MYBPC1 Myosin-binding protein C, slow-type, Homo sapiens

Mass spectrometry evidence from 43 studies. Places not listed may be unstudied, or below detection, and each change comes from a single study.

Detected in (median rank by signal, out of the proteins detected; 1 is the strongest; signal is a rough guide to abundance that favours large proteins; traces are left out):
soleus muscle [no. 21 of 4700 (2 studies, 15 to 27)]
skeletal muscle fibers [no. 20 of 2200 (7 studies, 9 to 32)]
skeletal muscle [no. 24 of 2000 (16 studies, middle half 16 to 27)]
muscle-tendon tissue [no. 30 of 3000 (1 study)]
type 1 skeletal muscle fibers [no. 24 of 1900 (1 study)]
type 2 skeletal muscle fibers [no. 32 of 1900 (1 study)]
myotubes [no. 360 of 4800 (1 study)]
anus [no. 350 of 2600 (1 study)]
sural nerve [no. 380 of 920 (1 study)]
midbrain organoids [no. 1100 of 6300 (1 study)]
tonsil [no. 750 of 2200 (1 study)]
decidua [no. 880 of 1900 (1 study)]
oral squamous cell carcinoma [no. 1600 of 4600 (1 study)]
skull bone marrow [no. 1800 of 4300 (1 study)]
metastatic pancreatic ductal adenocarcinoma tumor [no. 2300 of 7000 (1 study)]
surgical drain fluid [no. 1100 of 1700 (1 study)]
colorectal tumor [no. 3400 of 10000 (1 study)]
skull [no. 2800 of 5100 (1 study)]
head and neck squamous cell carcinoma tumor [no. 4100 of 9200 (1 study)]
SEM cells [no. 3900 of 8100 (1 study)]
pelvis [no. 3300 of 5400 (1 study)]
pancreas [no. 3900 of 6200 (1 study)]
pelvis bone marrow [no. 3700 of 5500 (1 study)]
heart left ventricle [no. 3800 of 5600 (2 studies, 2100 to 5600)]
prefrontal cortex [no. 4700 of 8500 (1 study)]
mammary xenograft tumor (Homo sapiens with Mus musculus) [no. 5700 of 8100 (1 study)]

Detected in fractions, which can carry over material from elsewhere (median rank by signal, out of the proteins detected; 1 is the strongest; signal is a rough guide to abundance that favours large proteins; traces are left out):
skeletal muscle, mitochondria-enriched fraction [no. 13 of 1100 (1 study)]
A549 cells, late endosomes (Homo sapiens with Influenza A virus) [no. 1000 of 7200 (1 study)]

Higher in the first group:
day 10 vs day 1 of differentiation, without IGF1 — primary human myotubes differentiated in culture from skeletal muscle myoblasts in serum-free medium — 2.1× (n=4)

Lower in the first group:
IGF1 supplementation vs none, day 3 of differentiation — primary human myotubes differentiated in culture from skeletal muscle myoblasts in serum-free medium — 1.9× (n=4)
IGF1 supplementation vs none, day 5 of differentiation — primary human myotubes differentiated in culture from skeletal muscle myoblasts in serum-free medium — 2.1× (n=4)
IGF1 supplementation vs none, day 7 of differentiation — primary human myotubes differentiated in culture from skeletal muscle myoblasts in serum-free medium — 1.7× (n=4)
IGF1 supplementation vs none, day 8 of differentiation — primary human myotubes differentiated in culture from skeletal muscle myoblasts in serum-free medium — 2.2× (n=4)